== Danio rerio antxr2a, Anthrax toxin receptor ==

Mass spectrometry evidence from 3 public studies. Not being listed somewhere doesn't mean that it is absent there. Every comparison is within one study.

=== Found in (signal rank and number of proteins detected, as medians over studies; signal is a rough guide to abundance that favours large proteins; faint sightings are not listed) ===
atrium; #3600 of 5300 (1 study)
larva; #4000 of 6000 (1 study)
larval trunk; #4500 of 6800 (1 study)